**Sus scrofa LA-DRB-d (HLA class II histocompatibility antigen, DRB1-4 beta chain isoform X2)**

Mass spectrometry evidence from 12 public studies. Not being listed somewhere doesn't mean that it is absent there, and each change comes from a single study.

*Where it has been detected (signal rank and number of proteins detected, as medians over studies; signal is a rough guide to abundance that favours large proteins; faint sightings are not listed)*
- glomerulus — no. 120 of 1400 (1 study)
- lung — no. 140 of 920 (1 study)
- endometrium — no. 790 of 5100 (1 study)
- heart left ventricle — no. 840 of 3500 (1 study)
- kidney — no. 860 of 3300 (1 study)
- heart — no. 820 of 2400 (1 study)
- breast — no. 840 of 2200 (1 study)
- jejunum — no. 680 of 1300 (1 study)
- jejunum (Sus scrofa domesticus with Porcine epidemic diarrhea virus) — no. 780 of 1300 (1 study)
- fermented sausage (Sus scrofa with Lactococcus lactis) — no. 1100 of 1900 (1 study)
- pancreas — no. 2100 of 6000 (1 study)
- anterior pituitary cells — no. 3600 of 6400 (1 study)

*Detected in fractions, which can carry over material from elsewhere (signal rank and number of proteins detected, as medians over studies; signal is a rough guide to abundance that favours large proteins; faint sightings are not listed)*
- gastric parietal cells, tubulovesicles — no. 320 of 2400 (1 study)
- gastric parietal cells, stimulation-associated vesicles — no. 430 of 2400 (1 study)